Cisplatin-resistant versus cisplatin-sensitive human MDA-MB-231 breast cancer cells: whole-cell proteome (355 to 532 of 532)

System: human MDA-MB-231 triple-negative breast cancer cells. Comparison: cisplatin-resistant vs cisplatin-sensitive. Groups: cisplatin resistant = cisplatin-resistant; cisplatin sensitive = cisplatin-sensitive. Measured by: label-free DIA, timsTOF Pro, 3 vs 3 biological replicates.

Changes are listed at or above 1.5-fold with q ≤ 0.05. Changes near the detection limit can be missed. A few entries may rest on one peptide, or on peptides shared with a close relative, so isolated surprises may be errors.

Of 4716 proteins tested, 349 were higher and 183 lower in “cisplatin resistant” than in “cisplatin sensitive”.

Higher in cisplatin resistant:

| gene name | protein | fold | replicates agreeing |
| --- | --- | --- | --- |
| SELENOT | Thioredoxin reductase-like selenoprotein T | 1.7× | 3/3 |
| MAP2K7 | Dual specificity mitogen-activated protein kinase kinase 7 | 1.7× | 3/3 |
| NDUFB9 | NADH dehydrogenase [ubiquinone] 1 beta subcomplex subunit 9 | 1.7× | 3/3 |
| ZNF503/ZNF703 | Zinc finger protein 503 | 1.7× | 3/3 |
| ABITRAM | Protein Abitram | 1.7× | 3/3 |
| CDCA2 | Cell division cycle-associated protein 2 | 1.7× | 3/3 |
| PYGB | Glycogen phosphorylase, brain form | 1.7× | 3/3 |
| GOLPH3 | Golgi phosphoprotein 3 | 1.7× | 3/3 |
| TPM4 | Tropomyosin alpha-4 chain | 1.7× | 3/3 |
| COL6A3 | Collagen alpha-3(VI) chain | 1.7× | 3/3 |
| AP1S2 | AP-1 complex subunit sigma-2 | 1.7× | 3/3 |
| ENPP5 | Ectonucleotide pyrophosphatase/phosphodiesterase family member 5 | 1.7× | 3/3 |
| CIAPIN1 | Anamorsin | 1.7× | 3/3 |
| FDPS | Farnesyl pyrophosphate synthase | 1.7× | 3/3 |
| PTEN | Phosphatidylinositol 3,4,5-trisphosphate 3-phosphatase and dual-specificity protein phosphatase PTEN | 1.7× | 3/3 |
| RAB3A | Ras-related protein Rab-3A | 1.7× | 3/3 |
| VANGL1 | Vang-like protein 1 | 1.7× | 3/3 |
| PC | Pyruvate carboxylase, mitochondrial | 1.7× | 3/3 |
| OSGEP | tRNA N6-adenosine threonylcarbamoyltransferase | 1.7× | 3/3 |
| RNF149 | E3 ubiquitin-protein ligase RNF149 | 1.7× | 3/3 |
| AQP1 | Aquaporin-1 | 1.7× | 3/3 |
| FLOT1 | Flotillin-1 | 1.7× | 3/3 |
| TMCO1 | Calcium load-activated calcium channel | 1.7× | 3/3 |
| MAP1A | Microtubule-associated protein 1A | 1.7× | 3/3 |
| RAB3C | Ras-related protein Rab-3C | 1.7× | 3/3 |
| TWF2 | Twinfilin-2 | 1.7× | 3/3 |
| CYB5R3 | NADH-cytochrome b5 reductase 3 | 1.7× | 3/3 |
| GUK1 | Guanylate kinase | 1.7× | 3/3 |
| HADH | Hydroxyacyl-coenzyme A dehydrogenase, mitochondrial | 1.7× | 3/3 |
| TXN | Thioredoxin | 1.7× | 3/3 |
| DIAPH3 | Protein diaphanous homolog 3 | 1.7× | 3/3 |
| SARDH | Sarcosine dehydrogenase, mitochondrial | 1.7× | 3/3 |
| GLUL | Glutamine synthetase | 1.7× | 3/3 |
| STAT1 | Signal transducer and activator of transcription 1-alpha/beta | 1.7× | 3/3 |
| CHPF | Chondroitin sulfate synthase 2 | 1.7× | 3/3 |
| CILP2 | Cartilage intermediate layer protein 2 | 1.7× | 2/2 |
| STAT6 | Signal transducer and activator of transcription 6 | 1.7× | 3/3 |
| TMEM65 | Transmembrane protein 65 | 1.7× | 3/3 |
| NDRG3 | Protein NDRG3 | 1.7× | 3/3 |
| SERINC1 | Serine incorporator 1 | 1.7× | 3/3 |
| CAPZA1 | F-actin-capping protein subunit alpha-1 | 1.7× | 3/3 |
| UBE2V1 | Ubiquitin-conjugating enzyme E2 variant 1 | 1.7× | 3/3 |
| LAMA5 | Laminin subunit alpha-5 | 1.7× | 3/3 |
| SNTB2 | Beta-2-syntrophin | 1.7× | 3/3 |
| RBPMS | RNA-binding protein with multiple splicing | 1.7× | 3/3 |
| EPHX1 | Epoxide hydrolase 1 | 1.7× | 3/3 |
| SNCG | Gamma-synuclein | 1.7× | 3/3 |
| MBNL2 | Muscleblind-like protein 2 | 1.7× | 3/3 |
| NSFL1C | NSFL1 cofactor p47 | 1.7× | 3/3 |
| MAN1A2 | Mannosyl-oligosaccharide 1,2-alpha-mannosidase IB | 1.7× | 3/3 |
| ATP5PB | ATP synthase peripheral stalk subunit b, mitochondrial | 1.7× | 3/3 |
| PAK1 | Serine/threonine-protein kinase PAK 1 | 1.6× | 3/3 |
| GINS2 | DNA replication complex GINS protein PSF2 | 1.6× | 3/3 |
| TOM1L2 | TOM1-like protein 2 | 1.6× | 3/3 |
| EBF1 | Transcription factor COE1 | 1.6× | 3/3 |
| EHD2 | EH domain-containing protein 2 | 1.6× | 3/3 |
| MCUB | Calcium uniporter regulatory subunit MCUb, mitochondrial | 1.6× | 3/3 |
| MGAT1 | Alpha-1,3-mannosyl-glycoprotein 2-beta-N-acetylglucosaminyltransferase | 1.6× | 3/3 |
| MAP3K20 | Mitogen-activated protein kinase kinase kinase 20 | 1.6× | 3/3 |
| CDK14 | Cyclin-dependent kinase 14 | 1.6× | 3/3 |
| WWP2 | NEDD4-like E3 ubiquitin-protein ligase WWP2 | 1.6× | 3/3 |
| MYH11 | Myosin-11 | 1.6× | 3/3 |
| CYB5A | Cytochrome b5 | 1.6× | 3/3 |
| ARMC6 | Armadillo repeat-containing protein 6 | 1.6× | 3/3 |
| FECH | Ferrochelatase, mitochondrial | 1.6× | 3/3 |
| HYPK | Huntingtin-interacting protein K | 1.6× | 3/3 |
| FKBP1A | Peptidyl-prolyl cis-trans isomerase FKBP1A | 1.6× | 3/3 |
| C3 | Complement C3 | 1.6× | 3/3 |
| NIF3L1 | NIF3-like protein 1 | 1.6× | 3/3 |
| KCNAB2 | Voltage-gated potassium channel subunit beta-2 | 1.6× | 3/3 |
| RIGI | Antiviral innate immune response receptor RIG-I | 1.6× | 3/3 |
| WASHC3 | WASH complex subunit 3 | 1.6× | 3/3 |
| CASKIN1/CASKIN2 | Caskin-1 | 1.6× | 3/3 |
| NRP2 | Neuropilin-2 | 1.6× | 3/3 |
| SLC25A10 | Mitochondrial dicarboxylate carrier | 1.6× | 3/3 |
| HSPA1L | Heat shock 70 kDa protein 1-like | 1.6× | 3/3 |
| ECI2 | Enoyl-CoA delta isomerase 2 | 1.6× | 3/3 |
| AHSA2P | Putative activator of 90 kDa heat shock protein ATPase homolog 2 | 1.6× | 3/3 |
| FAM3C | Protein FAM3C | 1.6× | 3/3 |
| TRPV2 | Transient receptor potential cation channel subfamily V member 2 | 1.6× | 3/3 |
| PLA2G15 | Lysosomal phospholipase A and acyltransferase | 1.6× | 3/3 |
| AARSD1 | Alanyl-tRNA editing protein Aarsd1 | 1.6× | 3/3 |
| PSME2 | Proteasome activator complex subunit 2 | 1.6× | 3/3 |
| KPNA2 | Importin subunit alpha-1 | 1.6× | 3/3 |
| XPNPEP3 | Xaa-Pro aminopeptidase 3 | 1.6× | 3/3 |
| TGFBR1 | TGF-beta receptor type-1 | 1.6× | 3/3 |
| NEDD4L | E3 ubiquitin-protein ligase NEDD4-like | 1.6× | 3/3 |
| MXRA8 | Matrix remodeling-associated protein 8 | 1.6× | 3/3 |
| MAGED2 | Melanoma-associated antigen D2 | 1.6× | 3/3 |
| GABARAP | Gamma-aminobutyric acid receptor-associated protein | 1.6× | 3/3 |
| ITM2B | Integral membrane protein 2B | 1.6× | 3/3 |
| H2AC11/H2AC7/H2AC20/… | Histone H2A type 1 | 1.6× | 3/3 |
| PPA1 | Inorganic pyrophosphatase | 1.6× | 3/3 |
| AGT | Angiotensinogen | 1.6× | 3/3 |
| ADAM10 | Disintegrin and metalloproteinase domain-containing protein 10 | 1.6× | 3/3 |
| AAMDC | Mth938 domain-containing protein | 1.6× | 3/3 |
| URB1 | Nucleolar pre-ribosomal-associated protein 1 | 1.6× | 3/3 |
| SEC61G | Protein transport protein Sec61 subunit gamma | 1.6× | 3/3 |
| NUBP2 | Cytosolic Fe-S cluster assembly factor NUBP2 | 1.6× | 3/3 |
| HSPA1A/HSPA1B | Heat shock 70 kDa protein 1A | 1.6× | 3/3 |
| TBC1D10B | TBC1 domain family member 10B | 1.6× | 3/3 |
| CYSRT1 | Cysteine-rich tail protein 1 | 1.6× | 3/3 |
| STAU1 | Double-stranded RNA-binding protein Staufen homolog 1 | 1.6× | 3/3 |
| ATF7 | Cyclic AMP-dependent transcription factor ATF-7 | 1.6× | 3/3 |
| GSTA5 | Glutathione S-transferase A5 | 1.6× | 3/3 |
| GCLM | Glutamate--cysteine ligase regulatory subunit | 1.6× | 3/3 |
| SCAMP1 | Secretory carrier-associated membrane protein 1 | 1.6× | 3/3 |
| PFKP | ATP-dependent 6-phosphofructokinase, platelet type | 1.6× | 3/3 |
| FAM120A | Constitutive coactivator of PPAR-gamma-like protein 1 | 1.6× | 3/3 |
| BACE1 | Beta-secretase 1 | 1.6× | 3/3 |
| S100A16 | Protein S100-A16 | 1.6× | 3/3 |
| MARCHF5 | E3 ubiquitin-protein ligase MARCHF5 | 1.6× | 3/3 |
| GINS1 | DNA replication complex GINS protein PSF1 | 1.6× | 3/3 |
| TTC13 | Tetratricopeptide repeat protein 13 | 1.6× | 3/3 |
| IRF2BP2 | Interferon regulatory factor 2-binding protein 2 | 1.6× | 3/3 |
| LRP8 | Low-density lipoprotein receptor-related protein 8 | 1.5× | 3/3 |
| KIF11 | Kinesin-like protein KIF11 | 1.5× | 3/3 |
| EIF4A2 | Eukaryotic initiation factor 4A-II | 1.5× | 3/3 |
| PTPN1 | Tyrosine-protein phosphatase non-receptor type 1 | 1.5× | 3/3 |
| FKBP10 | Peptidyl-prolyl cis-trans isomerase FKBP10 | 1.5× | 3/3 |
| PRKACA | cAMP-dependent protein kinase catalytic subunit alpha | 1.5× | 3/3 |
| OGDHL | 2-oxoglutarate dehydrogenase-like, mitochondrial | 1.5× | 3/3 |
| VWF | von Willebrand factor | 1.5× | 3/3 |
| LRRC59 | Leucine-rich repeat-containing protein 59 | 1.5× | 3/3 |
| DPM3 | Dolichol-phosphate mannosyltransferase subunit 3 | 1.5× | 3/3 |
| ZC2HC1A | Zinc finger C2HC domain-containing protein 1A | 1.5× | 3/3 |
| RASA3 | Ras GTPase-activating protein 3 | 1.5× | 3/3 |
| ISYNA1 | Inositol-3-phosphate synthase 1 | 1.5× | 3/3 |
| GABARAPL2 | Gamma-aminobutyric acid receptor-associated protein-like 2 | 1.5× | 3/3 |
| TOP2A | DNA topoisomerase 2-alpha | 1.5× | 3/3 |
| STX16 | Syntaxin-16 | 1.5× | 3/3 |
| HEATR6 | HEAT repeat-containing protein 6 | 1.5× | 3/3 |
| SEPTIN5 | Septin-5 | 1.5× | 3/3 |
| TMEM63A | Mechanosensitive cation channel TMEM63A | 1.5× | 3/3 |
| ABHD16A | Phosphatidylserine lipase ABHD16A | 1.5× | 3/3 |
| TINAGL1 | Tubulointerstitial nephritis antigen-like | 1.5× | 3/3 |
| AIFM3 | Apoptosis-inducing factor 3 | 1.5× | 3/3 |
| KIF7 | Kinesin-like protein KIF7 | 1.5× | 3/3 |
| EMC8 | ER membrane protein complex subunit 8 | 1.5× | 3/3 |
| CASP3 | Caspase-3 | 1.5× | 3/3 |
| MTPN | Myotrophin | 1.5× | 3/3 |
| ANKH | Mineralization regulator ANKH | 1.5× | 3/3 |
| GINS4 | DNA replication complex GINS protein SLD5 | 1.5× | 3/3 |
| ASS1 | Argininosuccinate synthase | 1.5× | 3/3 |
| KLC4 | Kinesin light chain 4 | 1.5× | 3/3 |
| USP1 | Ubiquitin carboxyl-terminal hydrolase 1 | 1.5× | 3/3 |
| PLPBP | Pyridoxal phosphate homeostasis protein | 1.5× | 3/3 |
| DBT | Lipoamide acyltransferase component of branched-chain alpha-keto acid dehydrogenase complex, mitochondrial | 1.5× | 3/3 |
| MCAM | Cell surface glycoprotein MUC18 | 1.5× | 3/3 |
| TRPM7 | Transient receptor potential cation channel subfamily M member 7 | 1.5× | 3/3 |
| SNAP23 | Synaptosomal-associated protein 23 | 1.5× | 3/3 |
| DDX25 | ATP-dependent RNA helicase DDX25 | 1.5× | 3/3 |
| GPAA1 | GPI-anchor transamidase component GPAA1 | 1.5× | 3/3 |
| ANK1 | Ankyrin-1 | 1.5× | 3/3 |
| POLR3F | DNA-directed RNA polymerase III subunit RPC6 | 1.5× | 3/3 |
| PPP1R21 | Protein phosphatase 1 regulatory subunit 21 | 1.5× | 3/3 |
| EXTL3 | Exostosin-like 3 | 1.5× | 3/3 |
| CDKL5/PRKD3/CDKL1/… | Cyclin-dependent kinase-like 5 | 1.5× | 3/3 |
| ALDH16A1 | Aldehyde dehydrogenase family 16 member A1 | 1.5× | 3/3 |
| RACGAP1 | Rac GTPase-activating protein 1 | 1.5× | 3/3 |

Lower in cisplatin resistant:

| gene | protein name | fold | replicates agreeing |
| --- | --- | --- | --- |
| CA5B | Carbonic anhydrase 5B, mitochondrial | 1.5× | 3/3 |
| RAI1 | Retinoic acid-induced protein 1 | 1.5× | 3/3 |
| SYMPK | Symplekin | 1.5× | 3/3 |
| DDX51 | ATP-dependent RNA helicase DDX51 | 1.5× | 3/3 |
| ANXA3 | Annexin A3 | 1.5× | 3/3 |
| TRMT10A | tRNA methyltransferase 10 homolog A | 1.5× | 3/3 |
| KRR1 | KRR1 small subunit processome component homolog | 1.5× | 3/3 |
| FUBP1 | Far upstream element-binding protein 1 | 1.5× | 3/3 |
| RNF220 | E3 ubiquitin-protein ligase RNF220 | 1.5× | 3/3 |
| TGS1 | Trimethylguanosine synthase | 1.5× | 3/3 |
| PQBP1 | Polyglutamine-binding protein 1 | 1.5× | 3/3 |
| NIPSNAP1 | Protein NipSnap homolog 1 | 1.5× | 3/3 |
| DHX37 | Probable ATP-dependent RNA helicase DHX37 | 1.5× | 3/3 |
| DERL1 | Derlin-1 | 1.5× | 3/3 |
| MRPL13 | Large ribosomal subunit protein uL13m | 1.5× | 3/3 |
| ITPRIPL2 | Inositol 1,4,5-trisphosphate receptor-interacting protein-like 2 | 1.5× | 3/3 |
| AK2 | Adenylate kinase 2, mitochondrial | 1.5× | 3/3 |
| RPS19BP1 | Active regulator of SIRT1 | 1.5× | 3/3 |